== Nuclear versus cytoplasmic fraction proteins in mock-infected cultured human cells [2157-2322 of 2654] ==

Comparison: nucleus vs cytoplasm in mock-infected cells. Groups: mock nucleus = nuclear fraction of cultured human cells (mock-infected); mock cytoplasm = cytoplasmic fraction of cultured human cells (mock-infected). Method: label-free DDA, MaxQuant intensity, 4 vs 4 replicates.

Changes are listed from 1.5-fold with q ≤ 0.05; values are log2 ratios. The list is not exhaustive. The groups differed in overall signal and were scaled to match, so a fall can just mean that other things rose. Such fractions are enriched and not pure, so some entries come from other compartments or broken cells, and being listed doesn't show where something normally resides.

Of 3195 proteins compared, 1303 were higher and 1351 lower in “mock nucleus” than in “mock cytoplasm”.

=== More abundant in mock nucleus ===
Gene name	Protein id	Protein	Log2 ratio	Same direction in
DYNC2H1	Q8NCM8	Cytoplasmic dynein 2 heavy chain 1	+1.6	4/4
IGF2BP1	Q9NZI8	Insulin-like growth factor 2 mRNA-binding protein 1	+1.6	4/4
HADHB	P55084	Trifunctional enzyme subunit beta, mitochondrial	+1.6	4/4
RPL12	P30050	Large ribosomal subunit protein uL11	+1.6	4/4
PURA	Q00577	Transcriptional activator protein Pur-alpha	+1.6	4/4
RPS13	P62277	Small ribosomal subunit protein uS15	+1.6	4/4
RPL11	P62913	Large ribosomal subunit protein uL5	+1.6	4/4
SUPT16H	Q9Y5B9	FACT complex subunit SPT16	+1.6	4/4
ZC3H4	Q9UPT8	Zinc finger CCCH domain-containing protein 4	+1.6	4/4
SUPT4H1	P63272	Transcription elongation factor SPT4	+1.6	4/4
XRCC6	P12956	X-ray repair cross-complementing protein 6	+1.6	4/4
RBM26	Q5T8P6	RNA-binding protein 26	+1.6	4/4
MT-CO2	P00403	Cytochrome c oxidase subunit 2	+1.6	4/4
MOV10	Q9HCE1	Helicase MOV-10	+1.5	4/4
XRCC5	P13010	X-ray repair cross-complementing protein 5	+1.5	4/4
PRRC2B	Q5JSZ5	Protein PRRC2B	+1.5	4/4
CAMK2G	Q13555	Calcium/calmodulin-dependent protein kinase type II subunit gamma	+1.5	4/4
RANGAP1	P46060	Ran GTPase-activating protein 1	+1.5	4/4
KDM1A	O60341	Lysine-specific histone demethylase 1A	+1.5	4/4
RACK1	P63244	Small ribosomal subunit protein RACK1	+1.5	4/4
FOXC1	Q12948	Forkhead box protein C1	+1.5	4/4
SEC13	P55735	Protein SEC13 homolog	+1.5	4/4
FANCD2	Q9BXW9	Fanconi anemia group D2 protein	+1.5	4/4
MTCH2	Q9Y6C9	Mitochondrial carrier homolog 2	+1.5	4/4
PUM1	Q14671	Pumilio homolog 1	+1.5	4/4
PPFIBP1	Q86W92	Liprin-beta-1	+1.5	4/4
UQCR10	Q9UDW1	Cytochrome b-c1 complex subunit 9	+1.5	4/4
PPIL3	Q9H2H8	Peptidyl-prolyl cis-trans isomerase-like 3	+1.5	4/4
RUVBL1	Q9Y265	RuvB-like 1	+1.5	4/4
IGF2BP2	Q9Y6M1	Insulin-like growth factor 2 mRNA-binding protein 2	+1.5	4/4
BLM	P54132	RecQ-like DNA helicase BLM	+1.5	4/4
PPP1R12A	O14974	Protein phosphatase 1 regulatory subunit 12A	+1.5	4/4
CDC16	Q13042	Cell division cycle protein 16 homolog	+1.5	4/4
ATP6V0D1	P61421	V-type proton ATPase subunit d 1	+1.5	4/4
ACTB	P60709	Actin, cytoplasmic 1	+1.5	4/4
IGF2BP3	O00425	Insulin-like growth factor 2 mRNA-binding protein 3	+1.5	4/4
RPS28	P62857	Small ribosomal subunit protein eS28	+1.5	4/4
RPS27	P42677	Small ribosomal subunit protein eS27	+1.5	4/4
ORC3	Q9UBD5	Origin recognition complex subunit 3	+1.4	4/4
ANAPC7	Q9UJX3	Anaphase-promoting complex subunit 7	+1.4	4/4
RPS5	P46782	Small ribosomal subunit protein uS7	+1.4	4/4
EIF2S3/EIF2S3B	P41091	Eukaryotic translation initiation factor 2 subunit 3	+1.4	4/4
CSNK2B	P67870	Casein kinase II subunit beta	+1.4	4/4
RPL9	P32969	Large ribosomal subunit protein uL6	+1.4	4/4
BOD1L1	Q8NFC6	Biorientation of chromosomes in cell division protein 1-like 1	+1.4	4/4
KPNA4	O00629	Importin subunit alpha-3	+1.4	4/4
RPS3A	P61247	Small ribosomal subunit protein eS1	+1.4	4/4
RPL5	P46777	Large ribosomal subunit protein uL18	+1.4	4/4
SUPT5H	O00267	Transcription elongation factor SPT5	+1.4	4/4
RAB35	Q15286	Ras-related protein Rab-35	+1.4	4/4
OSBPL8	Q9BZF1	Oxysterol-binding protein-related protein 8	+1.4	4/4
AP2A1	O95782	AP-2 complex subunit alpha-1	+1.4	4/4
TMPRSS9	Q7Z410	Transmembrane protease serine 9	+1.4	4/4
MBNL1	Q9NR56	Muscleblind-like protein 1	+1.4	4/4
YME1L1	Q96TA2	ATP-dependent zinc metalloprotease YME1L1	+1.4	4/4
RNMT	O43148	mRNA cap guanine-N(7) methyltransferase	+1.4	4/4
RPS14	P62263	Small ribosomal subunit protein uS11	+1.4	4/4
CUL4B	Q13620	Cullin-4B	+1.4	4/4
CDK7	P50613	Cyclin-dependent kinase 7	+1.4	4/4
STAU1	O95793	Double-stranded RNA-binding protein Staufen homolog 1	+1.4	4/4
DCP1A	Q9NPI6	mRNA-decapping enzyme 1A	+1.4	4/4
ANAPC5	Q9UJX4	Anaphase-promoting complex subunit 5	+1.4	4/4
DR1	Q01658	Protein Dr1	+1.4	4/4
PYCR1	P32322	Pyrroline-5-carboxylate reductase 1, mitochondrial	+1.4	4/4
SGPL1	O95470	Sphingosine-1-phosphate lyase 1	+1.4	4/4
ATP6V1G1	O75348	V-type proton ATPase subunit G 1	+1.4	4/4
ARPC4	P59998	Actin-related protein 2/3 complex subunit 4	+1.4	4/4
CDC23	Q9UJX2	Cell division cycle protein 23 homolog	+1.3	4/4
NDUFB8	O95169	NADH dehydrogenase [ubiquinone] 1 beta subcomplex subunit 8, mitochondrial	+1.3	4/4
ABCF1	Q8NE71	ATP-binding cassette sub-family F member 1	+1.3	4/4
PYCR2	Q96C36	Pyrroline-5-carboxylate reductase 2	+1.3	4/4
EPB41L3	Q9Y2J2	Band 4.1-like protein 3	+1.3	4/4
SF1	Q15637	Splicing factor 1	+1.3	4/4
DCUN1D1	Q96GG9	DCN1-like protein 1	+1.3	4/4
HNRNPUL1	Q9BUJ2	Heterogeneous nuclear ribonucleoprotein U-like protein 1	+1.3	4/4
USP10	Q14694	Ubiquitin carboxyl-terminal hydrolase 10	+1.3	4/4
TRIR	Q9BQ61	Telomerase RNA component interacting RNase	+1.3	4/4
TBL1XR1	Q9BZK7	F-box-like/WD repeat-containing protein TBL1XR1	+1.3	4/4
RPL7A	P62424	Large ribosomal subunit protein eL8	+1.3	4/4
KPNA1	P52294	Importin subunit alpha-5	+1.3	4/4
TMOD3	Q9NYL9	Tropomodulin-3	+1.3	4/4
RTRAF	Q9Y224	RNA transcription, translation and transport factor protein	+1.3	4/4
LUZP1	Q86V48	Leucine zipper protein 1	+1.3	4/4

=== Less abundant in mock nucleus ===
Gene	Protein id	Description	Log2 ratio	Same direction in
STK4	Q13043	Serine/threonine-protein kinase 4	-1.5	4/4
ATP1B3	P54709	Sodium/potassium-transporting ATPase subunit beta-3	-1.5	4/4
TMED1	Q13445	Transmembrane emp24 domain-containing protein 1	-1.5	3/3
MRPL39	Q9NYK5	Large ribosomal subunit protein mL39	-1.5	4/4
PUS1	Q9Y606	Pseudouridylate synthase 1 homolog	-1.5	4/4
EARS2	Q5JPH6	Nondiscriminating glutamyl-tRNA synthetase EARS2, mitochondrial	-1.5	4/4
MRPS5	P82675	Small ribosomal subunit protein uS5m	-1.5	4/4
RANBP1	P43487	Ran-specific GTPase-activating protein	-1.5	4/4
SRP68	Q9UHB9	Signal recognition particle subunit SRP68	-1.5	4/4
SLC39A14	Q15043	Metal cation symporter ZIP14	-1.5	4/4
TMED2	Q15363	Transmembrane emp24 domain-containing protein 2	-1.5	4/4
GALNT2	Q10471	Polypeptide N-acetylgalactosaminyltransferase 2	-1.5	4/4
RNF214	Q8ND24	RING finger protein 214	-1.5	3/3
MRPS33	Q9Y291	Small ribosomal subunit protein mS33	-1.5	3/3
SFXN2	Q96NB2	Sideroflexin-2	-1.5	3/3
GBA1	P04062	Lysosomal acid glucosylceramidase	-1.5	2/2
RAC3	P60763	Ras-related C3 botulinum toxin substrate 3	-1.5	3/3
MAPRE1	Q15691	Microtubule-associated protein RP/EB family member 1	-1.5	4/4
AIFM1	O95831	Apoptosis-inducing factor 1, mitochondrial	-1.5	4/4
SMC2	O95347	Structural maintenance of chromosomes protein 2	-1.5	4/4
VPS16	Q9H269	Vacuolar protein sorting-associated protein 16 homolog	-1.5	4/4
MRPS14	O60783	Small ribosomal subunit protein uS14m	-1.5	2/2
CYFIP2	Q96F07	Cytoplasmic FMR1-interacting protein 2	-1.5	4/4
ST13/ST13P5/ST13P4	P50502	Hsc70-interacting protein	-1.5	4/4
SSB	P05455	Lupus La protein	-1.5	4/4
FECH	P22830	Ferrochelatase, mitochondrial	-1.5	2/2
HDGF	P51858	Hepatoma-derived growth factor	-1.5	4/4
TSFM	P43897	Elongation factor Ts, mitochondrial	-1.4	4/4
LLGL1	Q15334	Lethal(2) giant larvae protein homolog 1	-1.4	4/4
EIF2B3	Q9NR50	Translation initiation factor eIF2B subunit gamma	-1.4	4/4
SLC25A3	Q00325	Solute carrier family 25 member 3	-1.4	4/4
CTPS1	P17812	CTP synthase 1	-1.4	4/4
CYCS	P99999	Cytochrome c	-1.4	4/4
ANP32B	Q92688	Acidic leucine-rich nuclear phosphoprotein 32 family member B	-1.4	4/4
PRIM1	P49642	DNA primase small subunit	-1.4	4/4
FOXK1	P85037	Forkhead box protein K1	-1.4	3/3
ABCE1	P61221	ATP-binding cassette sub-family E member 1	-1.4	4/4
GMFB	P60983	Glia maturation factor beta	-1.4	4/4
TMEM109	Q9BVC6	Voltage-gated monoatomic cation channel TMEM109	-1.4	4/4
GCSH	P23434	Glycine cleavage system H protein, mitochondrial	-1.4	3/3
LRPAP1	P30533	Alpha-2-macroglobulin receptor-associated protein	-1.4	4/4
KATNA1	O75449	Katanin p60 ATPase-containing subunit A1	-1.4	3/3
SRP72	O76094	Signal recognition particle subunit SRP72	-1.4	4/4
CUL3	Q13618	Cullin-3	-1.4	3/3
YWHAQ	P27348	14-3-3 protein theta	-1.4	4/4
HSPA14	Q0VDF9	Heat shock 70 kDa protein 14	-1.4	4/4
MRPL49	Q13405	Large ribosomal subunit protein mL49	-1.4	4/4
EGLN1	Q9GZT9	Egl nine homolog 1	-1.4	3/3
CMTR1	Q8N1G2	Cap-specific mRNA (nucleoside-2'-O-)-methyltransferase 1	-1.4	4/4
TCAF1	Q9Y4C2	TRPM8 channel-associated factor 1	-1.4	4/4
ATP5PF	P18859	ATP synthase peripheral stalk subunit F6, mitochondrial	-1.4	4/4
PRKAR1A	P10644	cAMP-dependent protein kinase type I-alpha regulatory subunit	-1.4	4/4
IPO5	O00410	Importin-5	-1.4	4/4
MRI1	Q9BV20	Methylthioribose-1-phosphate isomerase	-1.4	3/3
NPLOC4	Q8TAT6	Nuclear protein localization protein 4 homolog	-1.4	4/4
BCAP31	P51572	B-cell receptor-associated protein 31	-1.4	4/4
QNG1	Q5T6V5	Queuosine 5'-phosphate N-glycosylase/hydrolase	-1.4	4/4
HMGB1	P09429	High mobility group protein B1	-1.4	4/4
GABARAPL2	P60520	Gamma-aminobutyric acid receptor-associated protein-like 2	-1.4	4/4
COX5B	P10606	Cytochrome c oxidase subunit 5B, mitochondrial	-1.4	4/4
COL6A1	P12109	Collagen alpha-1(VI) chain	-1.4	2/2
NT5DC2	Q9H857	5'-nucleotidase domain-containing protein 2	-1.4	3/3
PSMB3	P49720	Proteasome subunit beta type-3	-1.3	4/4
LANCL2	Q9NS86	LanC-like protein 2	-1.3	2/2
MAGT1	Q9H0U3	Dolichyl-diphosphooligosaccharide--protein glycosyltransferase subunit MAGT1	-1.3	3/3
MSN	P26038	Moesin	-1.3	4/4
GIGYF2	Q6Y7W6	GRB10-interacting GYF protein 2	-1.3	4/4
TM9SF4	Q92544	Transmembrane 9 superfamily member 4	-1.3	4/4
EEF1E1	O43324	Eukaryotic translation elongation factor 1 epsilon-1	-1.3	4/4
CKAP5	Q14008	Cytoskeleton-associated protein 5	-1.3	4/4
DNM2	P50570	Dynamin-2	-1.3	4/4
UBE2V2	Q15819	Ubiquitin-conjugating enzyme E2 variant 2	-1.3	4/4
MRPL47	Q9HD33	Large ribosomal subunit protein uL29m	-1.3	3/3
COPS3	Q9UNS2	COP9 signalosome complex subunit 3	-1.3	4/4
TXLNG	Q9NUQ3	Gamma-taxilin	-1.3	4/4
EPN1	Q9Y6I3	Epsin-1	-1.3	3/3
CSRP2	Q16527	Cysteine and glycine-rich protein 2	-1.3	4/4
STT3B	Q8TCJ2	Dolichyl-diphosphooligosaccharide--protein glycosyltransferase subunit STT3B	-1.3	4/4
DENR	O43583	Density-regulated protein	-1.3	4/4
EIF4G3	O43432	Eukaryotic translation initiation factor 4 gamma 3	-1.3	4/4
DCTN4	Q9UJW0	Dynactin subunit 4	-1.3	3/3
MRPL15	Q9P015	Large ribosomal subunit protein uL15m	-1.3	4/4
TIMM50	Q3ZCQ8	Mitochondrial import inner membrane translocase subunit TIM50	-1.3	4/4